Title: MutT/nudix family protein (PP_1062), Pseudomonas putida [Q88NZ1]

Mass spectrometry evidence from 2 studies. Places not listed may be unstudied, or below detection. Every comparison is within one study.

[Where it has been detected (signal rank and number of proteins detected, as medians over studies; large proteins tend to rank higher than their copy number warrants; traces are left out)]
- cultured cells; no. 2100 of 3700 (1 study)

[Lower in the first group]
- cells of engineered Pseudomonas putida KT2440 strains; evolved strain LSM1 vs parental strain JE3692, both in high sugar mixture medium: 6.2× (n=4)
- Pseudomonas putida KT2440 cells; 50 uM PQQ vs DMSO, start-phase culture: 2× (n=4)